## VIT_13s0158g00140 (Sec16 Sec23-binding domain-containing protein), Vitis vinifera

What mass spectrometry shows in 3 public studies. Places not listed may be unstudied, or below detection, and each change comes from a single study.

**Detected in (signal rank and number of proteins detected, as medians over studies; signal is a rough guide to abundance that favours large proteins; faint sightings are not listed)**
- berry skin: rank 250 of 1000 (1 study)
- berry skin (Vitis vinifera with Vitis berlandieri with Vitis riparia): rank 250 of 1000 (1 study)
- berry mesocarp: rank 300 of 1400 (1 study)
- berry skin (Vitis vinifera with Vitis labrusca): rank 260 of 820 (1 study)
- young leaf (Vitis vinifera with Grapevine red blotch virus): rank 640 of 2400 (1 study)
- young leaf: rank 690 of 2400 (1 study)
- leaf petiole (Vitis vinifera with Grapevine red blotch virus): rank 1200 of 4000 (1 study)
- leaf petiole: rank 1300 of 3900 (1 study)
- leaf (Vitis vinifera with Grapevine red blotch virus): rank 1500 of 3000 (1 study)
- leaf: rank 1600 of 2900 (1 study)

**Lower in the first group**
- post-veraison vs veraison [berry mesocarp of Niagara Rosada grapevine]: 1.6× (n=3)